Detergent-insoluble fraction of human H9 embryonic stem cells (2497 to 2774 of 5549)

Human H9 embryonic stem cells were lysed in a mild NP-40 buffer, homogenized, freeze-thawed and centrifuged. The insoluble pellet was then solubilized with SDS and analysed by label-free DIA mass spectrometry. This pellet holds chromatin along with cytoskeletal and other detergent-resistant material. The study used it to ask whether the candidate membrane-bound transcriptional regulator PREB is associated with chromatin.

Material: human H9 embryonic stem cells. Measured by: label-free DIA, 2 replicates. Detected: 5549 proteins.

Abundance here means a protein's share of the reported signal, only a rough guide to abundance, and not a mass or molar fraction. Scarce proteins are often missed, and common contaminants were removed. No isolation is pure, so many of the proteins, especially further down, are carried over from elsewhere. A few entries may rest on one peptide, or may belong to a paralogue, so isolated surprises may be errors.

Mitotic spindle assembly checkpoint protein MAD1 (MAD1L1) [Q9Y6D9]: 33 ppm, usual location: nucleus and chromosome; Protein AAR2 homolog (AAR2) [Q9Y312]: 33 ppm; WD repeat-containing protein 70 (WDR70) [Q9NW82]: 33 ppm; Transforming protein RhoA (RHOA) [P61586]: 33 ppm, usual location: cell membrane and cytoplasm; Kelch-like protein 12 (KLHL12) [Q53G59]: 32 ppm, usual location: cytoplasmic vesicle and copii-coated vesicle; Rho GTPase-activating protein 1 (ARHGAP1) [Q07960]: 32 ppm, usual location: cytoplasm; Ankyrin repeat domain-containing protein 33B (ANKRD33B) [A6NCL7]: 32 ppm; Deubiquitinase OTUD6B (OTUD6B) [Q8N6M0]: 32 ppm; DNA polymerase beta (POLB) [P06746]: 32 ppm, usual location: nucleus and cytoplasm; Glucose-6-phosphatase 3 (G6PC3) [Q9BUM1]: 32 ppm, usual location: endoplasmic reticulum; Arginine/serine-rich protein PNISR (PNISR) [Q8TF01]: 32 ppm, usual location: nucleus; Plakophilin-4 (PKP4) [Q99569]: 32 ppm, usual location: cell junction and desmosome; Ubiquitin/ISG15-conjugating enzyme E2 L6 (UBE2L6) [O14933]: 32 ppm; Refilin-B (RFLNB) [Q8N5W9]: 32 ppm, usual location: cytoplasm and cytoskeleton; Translation machinery-associated protein 7 (TMA7) [Q9Y2S6]: 32 ppm; Phosphoribosyl pyrophosphate synthase-associated protein 2 (PRPSAP2) [O60256]: 32 ppm; Growth factor receptor-bound protein 2 (GRB2) [P62993]: 32 ppm, usual location: nucleus and cytoplasm; Golgi-associated plant pathogenesis-related protein 1 (GLIPR2) [Q9H4G4]: 32 ppm, usual location: Golgi; Succinate--CoA ligase [ADP-forming] subunit beta, mitochondrial (SUCLA2) [Q9P2R7]: 32 ppm, usual location: mitochondrion; Centrosomal protein of 72 kDa (CEP72) [Q9P209]: 32 ppm, usual location: cytoplasm and cytoskeleton; Vascular endothelial zinc finger 1 (VEZF1) [Q14119]: 32 ppm, usual location: nucleus; FAST kinase domain-containing protein 5, mitochondrial (FASTKD5) [Q7L8L6]: 32 ppm, usual location: mitochondrion; Calcium-binding protein 8 (CALN1) [Q9BXU9]: 32 ppm, usual location: Golgi and cytoplasm; Phosphoinositide 3-kinase regulatory subunit 4 (PIK3R4) [Q99570]: 32 ppm, usual location: late endosome and cytoplasmic vesicle; tRNA methyltransferase 10 homolog C (TRMT10C) [Q7L0Y3]: 32 ppm, usual location: mitochondrion; Coiled-coil domain-containing protein 12 (CCDC12) [Q8WUD4]: 32 ppm; Mapk-regulated corepressor-interacting protein 1 (MCRIP1) [C9JLW8]: 32 ppm, usual location: nucleus and cytoplasm; Protein TASOR (TASOR) [Q9UK61]: 32 ppm, usual location: nucleus and chromosome; G-patch domain and KOW motifs-containing protein (GPKOW) [Q92917]: 32 ppm, usual location: nucleus; Spindlin-1 (SPIN1) [Q9Y657]: 32 ppm, usual location: nucleus and nucleolus.
Ubiquitin-conjugating enzyme E2 R1 (CDC34) [P49427]: 32 ppm, usual location: cytoplasm and nucleus; TATA-binding protein-associated factor 172 (BTAF1) [O14981]: 32 ppm, usual location: nucleus; Transcription initiation factor TFIID subunit 4 (TAF4) [O00268]: 32 ppm, usual location: nucleus; Protein-tyrosine sulfotransferase 2 (TPST2) [O60704]: 32 ppm, usual location: Golgi; Ephrin type-A receptor 1 (EPHA1) [P21709]: 32 ppm, usual location: cell membrane; STE20/SPS1-related proline-alanine-rich protein kinase (STK39) [Q9UEW8]: 32 ppm, usual location: cytoplasm and nucleus; Haloacid dehalogenase-like hydrolase domain-containing 5 (HDHD5) [Q9BXW7]: 32 ppm; Large ribosomal subunit protein mL42 (MRPL42) [Q9Y6G3]: 32 ppm, found in 1 of 2, usual location: mitochondrion; Ribonuclease H2 subunit A (RNASEH2A) [O75792]: 32 ppm, usual location: nucleus; Acetoacetyl-CoA synthetase (AACS) [Q86V21]: 32 ppm, usual location: cytoplasm and cytosol; Ubiquinol-cytochrome c reductase complex assembly factor 2 (UQCC2) [Q9BRT2]: 32 ppm, usual location: mitochondrion; Protein LTV1 homolog (LTV1) [Q96GA3]: 32 ppm, usual location: cytoplasm; MAP7 domain-containing protein 3 (MAP7D3) [Q8IWC1]: 32 ppm, usual location: cytoplasm and cytoskeleton; Brefeldin A-inhibited guanine nucleotide-exchange protein 1 (ARFGEF1) [Q9Y6D6]: 32 ppm, usual location: cytoplasm and perinuclear region; Ribonucleoside-diphosphate reductase subunit M2 (RRM2) [P31350]: 32 ppm, usual location: cytoplasm and nucleus; Protein disulfide-isomerase A5 (PDIA5) [Q14554]: 32 ppm, usual location: endoplasmic reticulum; Periplakin (PPL) [O60437]: 32 ppm, usual location: cell junction and desmosome; Adipocyte plasma membrane-associated protein (APMAP) [Q9HDC9]: 32 ppm, usual location: membrane; Polymerase delta-interacting protein 2 (POLDIP2) [Q9Y2S7]: 32 ppm, usual location: mitochondrion and nucleus; Eukaryotic translation initiation factor 3 subunit L (EIF3L) [Q9Y262]: 32 ppm, usual location: cytoplasm; TNF receptor-associated factor 2 (TRAF2) [Q12933]: 32 ppm, usual location: cytoplasm; Major centromere autoantigen B (CENPB) [P07199]: 32 ppm, usual location: nucleus and chromosome; Translation initiation factor eIF2B subunit gamma (EIF2B3) [Q9NR50]: 32 ppm, usual location: cytoplasm and cytosol; Glucose-6-phosphate 1-dehydrogenase (G6PD) [P11413]: 31 ppm, usual location: cytoplasm and cytosol; Hyccin (HYCC1) [Q9BYI3]: 31 ppm, usual location: cytoplasm and cytosol; ATP synthase peripheral stalk subunit b, mitochondrial (ATP5PB) [P24539]: 31 ppm, usual location: mitochondrion; G patch domain-containing protein 1 (GPATCH1) [Q9BRR8]: 31 ppm; Nuclear factor related to kappa-B-binding protein (NFRKB) [Q6P4R8]: 31 ppm, usual location: nucleus; Mitochondrial fission regulator 1-like (MTFR1L) [Q9H019]: 31 ppm, usual location: mitochondrion; Tyrosine--tRNA ligase, mitochondrial (YARS2) [Q9Y2Z4]: 31 ppm, usual location: mitochondrion.
mRNA decay activator protein ZFP36L1 (ZFP36L1) [Q07352]: 31 ppm, usual location: nucleus and cytoplasm; Pyridoxal kinase (PDXK) [O00764]: 31 ppm, usual location: cytoplasm and cytosol; Male-enhanced antigen 1 (MEA1) [Q16626]: 31 ppm; 3-hydroxyisobutyryl-CoA hydrolase, mitochondrial (HIBCH) [Q6NVY1]: 31 ppm, usual location: mitochondrion; RecQ-mediated genome instability protein 2 (RMI2) [Q96E14]: 31 ppm, usual location: nucleus; Twinfilin-2 (TWF2) [Q6IBS0]: 31 ppm, usual location: cytoplasm and cytoskeleton; Large subunit GTPase 1 homolog (LSG1) [Q9H089]: 31 ppm, usual location: cytoplasm and endoplasmic reticulum; E3 ubiquitin-protein ligase CBL (CBL) [P22681]: 31 ppm, usual location: cytoplasm and cell membrane; Serine/Arginine-related protein 53 (RSRC1) [Q96IZ7]: 31 ppm, usual location: nucleus and cytoplasm; TBC1 domain family member 4 (TBC1D4) [O60343]: 31 ppm, usual location: cytoplasm; Polyribonucleotide nucleotidyltransferase 1, mitochondrial (PNPT1) [Q8TCS8]: 31 ppm, usual location: cytoplasm and mitochondrion; Origin recognition complex subunit 1 (ORC1) [Q13415]: 31 ppm, usual location: nucleus; Protein PRRC1 (PRRC1) [Q96M27]: 31 ppm, usual location: Golgi and cytoplasm; Mitochondrial genome maintenance exonuclease 1 (MGME1) [Q9BQP7]: 31 ppm, usual location: mitochondrion; Serine protease FAM111B (FAM111B) [Q6SJ93]: 31 ppm; Ribonuclease P protein subunit p38 (RPP38) [P78345]: 31 ppm, usual location: nucleus and nucleolus; Histone acetyltransferase KAT8 (KAT8) [Q9H7Z6]: 31 ppm, usual location: nucleus and chromosome; Small ribosomal subunit protein uS7m (MRPS7) [Q9Y2R9]: 31 ppm, usual location: mitochondrion; Tyrosine-protein phosphatase non-receptor type 14 (PTPN14) [Q15678]: 31 ppm, usual location: cytoplasm and cytoskeleton; Integrator complex subunit 1 (INTS1) [Q8N201]: 31 ppm, usual location: nucleus; Epsin-1 (EPN1) [Q9Y6I3]: 31 ppm, usual location: cytoplasm and cell membrane; Oxygen-dependent coproporphyrinogen-III oxidase, mitochondrial (CPOX) [P36551]: 31 ppm, usual location: mitochondrion; Bromodomain and WD repeat-containing protein 1 (BRWD1) [Q9NSI6]: 31 ppm, usual location: cytoplasm and nucleus; DNA-directed RNA polymerase, mitochondrial (POLRMT) [O00411]: 31 ppm, usual location: mitochondrion; Dolichyl-diphosphooligosaccharide--protein glycosyltransferase subunit TMEM258 (TMEM258) [P61165]: 31 ppm, usual location: membrane and endoplasmic reticulum; Probable ATP-dependent RNA helicase DDX20 (DDX20) [Q9UHI6]: 31 ppm, usual location: cytoplasm and nucleus; Polycomb protein EED (EED) [O75530]: 31 ppm, usual location: nucleus and chromosome; Coactosin-like protein (COTL1) [Q14019]: 31 ppm, usual location: cytoplasm and cytoskeleton; Myosin-14 (MYH14) [Q7Z406]: 31 ppm; Protein transport protein Sec24C (SEC24C) [P53992]: 31 ppm, usual location: cytoplasmic vesicle and copii-coated vesicle membrane.
Kinesin-like protein KIF18B (KIF18B) [Q86Y91]: 31 ppm, usual location: nucleus and cytoplasm; S-formylglutathione hydrolase (ESD) [P10768]: 31 ppm, usual location: cytoplasm and cytoplasmic vesicle; Receptor-type tyrosine-protein phosphatase zeta (PTPRZ1) [P23471]: 31 ppm, usual location: cell membrane and secreted; HAUS augmin-like complex subunit 6 (HAUS6) [Q7Z4H7]: 31 ppm, usual location: cytoplasm and cytoskeleton; Zinc finger and BTB domain-containing protein 40 (ZBTB40) [Q9NUA8]: 31 ppm, usual location: nucleus; Caspase-3 (CASP3) [P42574]: 31 ppm, usual location: cytoplasm; NSFL1 cofactor p47 (NSFL1C) [Q9UNZ2]: 31 ppm, usual location: nucleus and Golgi; ER membrane protein complex subunit 1 (EMC1) [Q8N766]: 31 ppm, usual location: endoplasmic reticulum; Alanine--tRNA ligase, mitochondrial (AARS2) [Q5JTZ9]: 31 ppm, usual location: mitochondrion; Histone acetyltransferase KAT2A (KAT2A) [Q92830]: 31 ppm, usual location: nucleus and chromosome; Band 4.1-like protein 5 (EPB41L5) [Q9HCM4]: 31 ppm, usual location: cytoplasm and cell junction; Guanine nucleotide exchange factor MSS4 (RABIF) [P47224]: 31 ppm; Importin-9 (IPO9) [Q96P70]: 30 ppm, usual location: cytoplasm and nucleus; ATPase MORC2 (MORC2) [Q9Y6X9]: 30 ppm, usual location: nucleus and cytoplasm; Ribosomal protein S6 kinase alpha-1 (RPS6KA1) [Q15418]: 30 ppm, usual location: nucleus and cytoplasm; Nuclear pore membrane glycoprotein 210 (NUP210) [Q8TEM1]: 30 ppm, usual location: nucleus and nuclear pore complex; Eukaryotic translation initiation factor 4 gamma 3 (EIF4G3) [O43432]: 30 ppm; FAST kinase domain-containing protein 4 (TBRG4) [Q969Z0]: 30 ppm, usual location: mitochondrion; PHD and RING finger domain-containing protein 1 (PHRF1) [Q9P1Y6]: 30 ppm; A-kinase anchor protein 1, mitochondrial (AKAP1) [Q92667]: 30 ppm, usual location: mitochondrion; Protein kinase C iota type (PRKCI) [P41743]: 30 ppm, usual location: cytoplasm and membrane; Formin-like protein 3 (FMNL3) [Q8IVF7]: 30 ppm, usual location: cytoplasm and cell membrane; NFU1 iron-sulfur cluster scaffold homolog, mitochondrial (NFU1) [Q9UMS0]: 30 ppm, usual location: mitochondrion and cytoplasm; Dimethyladenosine transferase 2, mitochondrial (TFB2M) [Q9H5Q4]: 30 ppm, usual location: mitochondrion; ATPase WRNIP1 (WRNIP1) [Q96S55]: 30 ppm, usual location: nucleus and cytoplasm; Inositol 1,4,5-trisphosphate receptor-interacting protein-like 2 (ITPRIPL2) [Q3MIP1]: 30 ppm, usual location: membrane; GTPase-activating protein and VPS9 domain-containing protein 1 (GAPVD1) [Q14C86]: 30 ppm, usual location: membrane and endosome; Ras-related protein Rab-8B (RAB8B) [Q92930]: 30 ppm, usual location: cell membrane and cytoplasmic vesicle; Glutaminase kidney isoform, mitochondrial (GLS) [O94925]: 30 ppm, usual location: mitochondrion and cytoplasm; Stromal cell-derived factor 1 (CXCL12) [P48061]: 30 ppm, usual location: secreted.
F-box/LRR-repeat protein 12 (FBXL12) [Q9NXK8]: 30 ppm; Mid1-interacting protein 1 (MID1IP1) [Q9NPA3]: 30 ppm, usual location: nucleus and cytoplasm; Histone chaperone ASF1A (ASF1A) [Q9Y294]: 30 ppm, usual location: nucleus and chromosome; MHC class II regulatory factor RFX1 (RFX1) [P22670]: 30 ppm, usual location: nucleus; Alpha-galactosidase A (GLA) [P06280]: 30 ppm, usual location: lysosome; Set1/Ash2 histone methyltransferase complex subunit ASH2 (ASH2L) [Q9UBL3]: 30 ppm, usual location: nucleus; Angio-associated migratory cell protein (AAMP) [Q13685]: 30 ppm, usual location: cell membrane and cytoplasm; Alpha-2-macroglobulin receptor-associated protein (LRPAP1) [P30533]: 30 ppm, usual location: rough endoplasmic reticulum lumen and endoplasmic reticulum; Transcription initiation factor TFIID subunit 9 (TAF9) [Q16594]: 30 ppm, usual location: nucleus; E3 ubiquitin-protein ligase UBR4 (UBR4) [Q5T4S7]: 30 ppm, usual location: cytoplasm and cytoskeleton; Ataxin-10 (ATXN10) [Q9UBB4]: 30 ppm, usual location: cytoplasm and perinuclear region; Bromodomain-containing protein 8 (BRD8) [Q9H0E9]: 30 ppm, usual location: nucleus; TBC1 domain family member 23 (TBC1D23) [Q9NUY8]: 30 ppm, usual location: Golgi and cytoplasmic vesicle; Threonine--tRNA ligase, mitochondrial (TARS2) [Q9BW92]: 30 ppm, usual location: mitochondrion; Transmembrane 9 superfamily member 3 (TM9SF3) [Q9HD45]: 30 ppm, usual location: membrane; Programmed cell death protein 2-like (PDCD2L) [Q9BRP1]: 30 ppm; Rap1 GTPase-GDP dissociation stimulator 1 (RAP1GDS1) [P52306]: 30 ppm, usual location: cytoplasm and cytosol; Peroxisomal membrane protein PEX14 (PEX14) [O75381]: 30 ppm, usual location: peroxisome; General transcription factor IIF subunit 2 (GTF2F2) [P13984]: 29 ppm, usual location: nucleus; Dynein axonemal assembly factor 5 (DNAAF5) [Q86Y56]: 29 ppm, usual location: cytoplasm and dynein axonemal particle; Rho guanine nucleotide exchange factor 1 (ARHGEF1) [Q92888]: 29 ppm, usual location: cytoplasm and membrane; Histone H1.1 (H1-1) [Q02539]: 29 ppm, usual location: nucleus and chromosome; Polyhomeotic-like protein 1 (PHC1) [P78364]: 29 ppm, usual location: nucleus; Lysophosphatidylcholine acyltransferase 1 (LPCAT1) [Q8NF37]: 29 ppm, usual location: endoplasmic reticulum and Golgi; Dynamin-1-like protein (DNM1L) [O00429]: 29 ppm, usual location: cytoplasm and cytosol; Ubiquitin-like domain-containing CTD phosphatase 1 (UBLCP1) [Q8WVY7]: 29 ppm, usual location: nucleus; Splicing factor YJU2 (YJU2) [Q9BW85]: 29 ppm, usual location: nucleus; Protein ENL (MLLT1) [Q03111]: 29 ppm, usual location: nucleus; Phosphatidylinositol 5-phosphate 4-kinase type-2 alpha (PIP4K2A) [P48426]: 29 ppm, usual location: cell membrane and nucleus; Sphingomyelin phosphodiesterase 4 (SMPD4) [Q9NXE4]: 29 ppm, usual location: endoplasmic reticulum and Golgi.
GATOR2 complex protein MIOS (MIOS) [Q9NXC5]: 29 ppm, usual location: lysosome; Zinc finger CCCH domain-containing protein 13 (ZC3H13) [Q5T200]: 29 ppm, usual location: nucleus and nucleoplasm; Centrosomal protein of 57 kDa (CEP57) [Q86XR8]: 29 ppm, usual location: nucleus and cytoplasm; Derlin-1 (DERL1) [Q9BUN8]: 29 ppm, usual location: endoplasmic reticulum; Secreted frizzled-related protein 2 (SFRP2) [Q96HF1]: 29 ppm, usual location: secreted; N-acetylglucosamine-6-sulfatase (GNS) [P15586]: 29 ppm, usual location: lysosome; Acyl-protein thioesterase 1 (LYPLA1) [O75608]: 29 ppm, usual location: cytoplasm and cell membrane; Short coiled-coil protein (SCOC) [Q9UIL1]: 29 ppm, usual location: Golgi and cytoplasm; Growth factor receptor-bound protein 7 (GRB7) [Q14451]: 29 ppm, usual location: cytoplasm and cell junction; Integrin beta-5 (ITGB5) [P18084]: 29 ppm, usual location: cell membrane; SUMO-activating enzyme subunit 2 (UBA2) [Q9UBT2]: 29 ppm, usual location: cytoplasm and nucleus; Calcineurin-binding protein cabin-1 (CABIN1) [Q9Y6J0]: 29 ppm, usual location: nucleus; N-terminal Xaa-Pro-Lys N-methyltransferase 1 (NTMT1) [Q9BV86]: 29 ppm, usual location: nucleus; Mitotic checkpoint serine/threonine-protein kinase BUB1 beta (BUB1B) [O60566]: 29 ppm, usual location: cytoplasm and nucleus; RNA-binding protein 33 (RBM33) [Q96EV2]: 29 ppm, usual location: nucleus and cytoplasm; Protein ERGIC-53 (LMAN1) [P49257]: 29 ppm, usual location: endoplasmic reticulum and Golgi; Ribosomal oxygenase 1 (RIOX1) [Q9H6W3]: 29 ppm, usual location: nucleus and nucleolus; Nexilin (NEXN) [Q0ZGT2]: 29 ppm, usual location: cytoplasm and cytoskeleton; Band 4.1-like protein 2 (EPB41L2) [O43491]: 29 ppm, usual location: cytoplasm and cytoskeleton; Ankyrin-2 (ANK2) [Q01484]: 29 ppm, usual location: cytoplasm and cytoskeleton; Elongin-A (ELOA) [Q14241]: 29 ppm, usual location: nucleus; Copine-1 (CPNE1) [Q99829]: 29 ppm, usual location: nucleus and cytoplasm; Pyruvate carboxylase, mitochondrial (PC) [P11498]: 29 ppm, usual location: mitochondrion; Uracil-DNA glycosylase (UNG) [P13051]: 29 ppm, usual location: mitochondrion and nucleus; Exosome complex component RRP40 (EXOSC3) [Q9NQT5]: 29 ppm, usual location: cytoplasm and nucleus; Nuclear distribution protein nudE homolog 1 (NDE1) [Q9NXR1]: 29 ppm, usual location: cytoplasm and cytoskeleton; Ribosomal RNA small subunit methyltransferase NEP1 (EMG1) [Q92979]: 29 ppm, usual location: nucleus and nucleolus; Elongin-B (ELOB) [Q15370]: 29 ppm, usual location: nucleus; Methionine--tRNA ligase, mitochondrial (MARS2) [Q96GW9]: 29 ppm, usual location: mitochondrion; Semaphorin-6A (SEMA6A) [Q9H2E6]: 29 ppm, usual location: cell membrane.
Homeobox protein OTX2 (OTX2) [P32243]: 29 ppm, usual location: nucleus; UDP-N-acetylhexosamine pyrophosphorylase-like protein 1 (UAP1L1) [Q3KQV9]: 29 ppm; NADH dehydrogenase [ubiquinone] 1 beta subcomplex subunit 9 (NDUFB9) [Q9Y6M9]: 29 ppm, usual location: mitochondrion; Tetratricopeptide repeat protein 27 (TTC27) [Q6P3X3]: 28 ppm; Zinc finger protein 830 (ZNF830) [Q96NB3]: 28 ppm, usual location: nucleus and chromosome; Liprin-alpha-1 (PPFIA1) [Q13136]: 28 ppm, usual location: cytoplasm and cell cortex; RecQ-like DNA helicase BLM (BLM) [P54132]: 28 ppm, usual location: nucleus; Protein argonaute-2 (AGO2) [Q9UKV8]: 28 ppm, usual location: cytoplasm and p-body; Proline dehydrogenase 1, mitochondrial (PRODH) [O43272]: 28 ppm, usual location: mitochondrion; E3 ubiquitin-protein ligase SHPRH (SHPRH) [Q149N8]: 28 ppm; Signal peptidase complex subunit 3 (SPCS3) [P61009]: 28 ppm, usual location: endoplasmic reticulum; Profilin-2 (PFN2) [P35080]: 28 ppm, usual location: cytoplasm and cytoskeleton; 3-ketoacyl-CoA thiolase, peroxisomal (ACAA1) [P09110]: 28 ppm, usual location: peroxisome; Succinate--CoA ligase [GDP-forming] subunit beta, mitochondrial (SUCLG2) [Q96I99]: 28 ppm, usual location: mitochondrion; Dr1-associated corepressor (DRAP1) [Q14919]: 28 ppm, usual location: nucleus; Trafficking protein particle complex subunit 3 (TRAPPC3) [O43617]: 28 ppm, usual location: Golgi and endoplasmic reticulum; Serine/threonine-protein kinase 3 (STK3) [Q13188]: 28 ppm, usual location: cytoplasm and nucleus; RNA-binding protein Musashi homolog 2 (MSI2) [Q96DH6]: 28 ppm, usual location: cytoplasm; Endonuclease G, mitochondrial (ENDOG) [Q14249]: 28 ppm, usual location: mitochondrion; Peptidyl-tRNA hydrolase 2, mitochondrial (PTRH2) [Q9Y3E5]: 28 ppm, usual location: mitochondrion; Pyridoxal phosphate homeostasis protein (PLPBP) [O94903]: 28 ppm; Histone acetyltransferase type B catalytic subunit (HAT1) [O14929]: 28 ppm, usual location: nucleus and mitochondrion; Ribonuclease P protein subunit p25-like protein (RPP25L) [Q8N5L8]: 28 ppm, usual location: nucleus; Centromere protein C (CENPC) [Q03188]: 28 ppm, usual location: nucleus and chromosome; Mitochondrial intermediate peptidase (MIPEP) [Q99797]: 28 ppm, usual location: mitochondrion; Transcription initiation factor TFIID subunit 6 (TAF6) [P49848]: 28 ppm, usual location: nucleus; Protein regulator of cytokinesis 1 (PRC1) [O43663]: 28 ppm, usual location: nucleus and cytoplasm; Cytoplasmic dynein 1 intermediate chain 2 (DYNC1I2) [Q13409]: 28 ppm, usual location: cytoplasm and cytoskeleton; Actin-binding LIM protein 1 (ABLIM1) [O14639]: 28 ppm, usual location: cytoplasm and cytoskeleton; Thiosulfate sulfurtransferase (TST) [Q16762]: 28 ppm, usual location: mitochondrion.
26S proteasome non-ATPase regulatory subunit 8 (PSMD8) [P48556]: 28 ppm; COP9 signalosome complex subunit 5 (COPS5) [Q92905]: 28 ppm, usual location: cytoplasm and cytosol; Vitamin K epoxide reductase complex subunit 1 (VKORC1) [Q9BQB6]: 28 ppm, usual location: endoplasmic reticulum; Serine/threonine-protein kinase VRK2 (VRK2) [Q86Y07]: 28 ppm, usual location: cytoplasm and endoplasmic reticulum; Isovaleryl-CoA dehydrogenase, mitochondrial (IVD) [P26440]: 28 ppm, usual location: mitochondrion; Nuclear receptor coactivator 4 (NCOA4) [Q13772]: 28 ppm, usual location: cytoplasmic vesicle and autophagosome; Phosphatidylinositol transfer protein beta isoform (PITPNB) [P48739]: 28 ppm, found in 1 of 2, usual location: Golgi and endoplasmic reticulum; Thymosin beta-10 (TMSB10) [P63313]: 28 ppm, usual location: cytoplasm and cytoskeleton; Pseudouridylate synthase RPUSD4, mitochondrial (RPUSD4) [Q96CM3]: 28 ppm, usual location: mitochondrion and nucleus; Patatin-like phospholipase domain-containing protein 6 (PNPLA6) [Q8IY17]: 28 ppm, usual location: endoplasmic reticulum; Nuclear speckle splicing regulatory protein 1 (NSRP1) [Q9H0G5]: 28 ppm, usual location: nucleus; Leukotriene A-4 hydrolase (LTA4H) [P09960]: 28 ppm, usual location: cytoplasm; Puromycin-sensitive aminopeptidase (NPEPPS) [P55786]: 28 ppm, usual location: cytoplasm and cytosol; Phosphatidylinositol-3-phosphatase SAC1 (SACM1L) [Q9NTJ5]: 28 ppm, usual location: endoplasmic reticulum and Golgi; Holocytochrome c-type synthase (HCCS) [P53701]: 28 ppm, usual location: mitochondrion and membrane; Tyrosine-protein kinase CSK (CSK) [P41240]: 28 ppm, usual location: cytoplasm and cell membrane; Cyclin-G-associated kinase (GAK) [O14976]: 28 ppm, usual location: cytoplasm and perinuclear region; Cytochrome c oxidase assembly protein COX20, mitochondrial (COX20) [Q5RI15]: 28 ppm, usual location: mitochondrion; Sorbitol dehydrogenase (SORD) [Q00796]: 28 ppm, usual location: mitochondrion and cell projection; Chromatin-remodeling ATPase INO80 (INO80) [Q9ULG1]: 28 ppm, usual location: cytoplasm and nucleus; Splicing regulator SDE2 (SDE2) [Q6IQ49]: 28 ppm, usual location: nucleus and cytoplasm; Cytochrome b-245 light chain (CYBA) [P13498]: 28 ppm, usual location: cell membrane; Steroid hormone receptor ERR1 (ESRRA) [P11474]: 28 ppm, usual location: nucleus and cytoplasm; Polypeptide N-acetylgalactosaminyltransferase 17 (GALNT17) [Q6IS24]: 28 ppm, usual location: Golgi; Cyclin-Y-like protein 1 (CCNYL1) [Q8N7R7]: 28 ppm, usual location: cell membrane; STING ER exit protein (STEEP1) [Q9H5V9]: 28 ppm, usual location: cytoplasm and endoplasmic reticulum; Protein tweety homolog 3 (TTYH3) [Q9C0H2]: 28 ppm, usual location: cell membrane; Cytochrome b5 type B (CYB5B) [O43169]: 28 ppm, usual location: mitochondrion; Transgelin (TAGLN) [Q01995]: 28 ppm, usual location: cytoplasm; Serine/threonine-protein phosphatase 2A 56 kDa regulatory subunit epsilon isoform (PPP2R5E) [Q16537]: 28 ppm, usual location: cytoplasm.
Ubiquitin carboxyl-terminal hydrolase isozyme L5 (UCHL5) [Q9Y5K5]: 28 ppm, usual location: cytoplasm and nucleus; Leucine-rich repeats and immunoglobulin-like domains protein 1 (LRIG1) [Q96JA1]: 28 ppm, usual location: cell membrane; Pericentrin (PCNT) [O95613]: 28 ppm, usual location: cytoplasm and cytoskeleton; Mitochondrial amidoxime-reducing component 1 (MTARC1) [Q5VT66]: 28 ppm, usual location: mitochondrion and membrane; Mitochondrial import inner membrane translocase subunit TIM14 (DNAJC19) [Q96DA6]: 28 ppm, usual location: mitochondrion; Osteoclast-stimulating factor 1 (OSTF1) [Q92882]: 28 ppm, usual location: cytoplasm; Evolutionarily conserved signaling intermediate in Toll pathway, mitochondrial (ECSIT) [Q9BQ95]: 28 ppm, usual location: cytoplasm and nucleus; E3 ubiquitin-protein ligase HECTD1 (HECTD1) [Q9ULT8]: 28 ppm; Endoplasmic reticulum junction formation protein lunapark (LNPK) [Q9C0E8]: 28 ppm, usual location: endoplasmic reticulum; Phosphatidylinositol-binding clathrin assembly protein (PICALM) [Q13492]: 27 ppm, usual location: cell membrane and membrane; YTH domain-containing family protein 2 (YTHDF2) [Q9Y5A9]: 27 ppm, usual location: cytoplasm and cytosol; Protein O-glucosyltransferase 1 (POGLUT1) [Q8NBL1]: 27 ppm, usual location: endoplasmic reticulum; DNA-directed RNA polymerase II subunit RPB3 (POLR2C) [P19387]: 27 ppm, usual location: nucleus; rRNA-processing protein UTP23 homolog (UTP23) [Q9BRU9]: 27 ppm, usual location: nucleus and nucleolus; Zinc finger protein 770 (ZNF770) [Q6IQ21]: 27 ppm, usual location: nucleus; Nuclear envelope pore membrane protein POM 121C (POM121C) [A8CG34]: 27 ppm, usual location: nucleus and nuclear pore complex; Proteasome assembly chaperone 2 (PSMG2) [Q969U7]: 27 ppm, usual location: nucleus; Epidermal growth factor receptor kinase substrate 8-like protein 2 (EPS8L2) [Q9H6S3]: 27 ppm, usual location: cytoplasm and cell projection; Cyclin-dependent kinase 9 (CDK9) [P50750]: 27 ppm, usual location: nucleus and cytoplasm; AP-3 complex subunit delta-1 (AP3D1) [O14617]: 27 ppm, usual location: cytoplasm and Golgi; Pre-mRNA-splicing factor ATP-dependent RNA helicase DHX16 (DHX16) [O60231]: 27 ppm, usual location: nucleus and nucleoplasm; Methylmalonyl-CoA mutase, mitochondrial (MMUT) [P22033]: 27 ppm, usual location: mitochondrion and cytoplasm; DDB1- and CUL4-associated factor 7 (DCAF7) [P61962]: 27 ppm, usual location: cytoplasm and nucleus; L-2-hydroxyglutarate dehydrogenase, mitochondrial (L2HGDH) [Q9H9P8]: 27 ppm, usual location: mitochondrion; Sodium-coupled neutral amino acid symporter 2 (SLC38A2) [Q96QD8]: 27 ppm, usual location: cell membrane; MTOR-associated protein MEAK7 (MEAK7) [Q6P9B6]: 27 ppm, usual location: membrane and cytoplasm; DEP domain-containing protein 1B (DEPDC1B) [Q8WUY9]: 27 ppm; Glutaryl-CoA dehydrogenase, mitochondrial (GCDH) [Q92947]: 27 ppm, usual location: mitochondrion; V-type proton ATPase subunit G 1 (ATP6V1G1) [O75348]: 27 ppm, usual location: apical cell membrane; Coatomer subunit delta (ARCN1) [P48444]: 27 ppm, usual location: cytoplasm and Golgi.
Chitobiosyldiphosphodolichol beta-mannosyltransferase (ALG1) [Q9BT22]: 27 ppm, usual location: endoplasmic reticulum; ER membrane protein complex subunit 2 (EMC2) [Q15006]: 27 ppm, usual location: endoplasmic reticulum; Ribosome quality control complex subunit NEMF (NEMF) [O60524]: 27 ppm, usual location: cytoplasm and cytosol; sn-1-specific diacylglycerol lipase ABHD11 (ABHD11) [Q8NFV4]: 27 ppm, usual location: mitochondrion; Testis-specific Y-encoded-like protein 1 (TSPYL1) [Q9H0U9]: 27 ppm, usual location: nucleus and nucleolus; Selenoprotein N (SELENON) [Q9NZV5]: 27 ppm, usual location: endoplasmic reticulum; Exosome complex component RRP42 (EXOSC7) [Q15024]: 27 ppm, usual location: nucleus and nucleolus; Mannose-6-phosphate isomerase (MPI) [P34949]: 27 ppm, usual location: cytoplasm.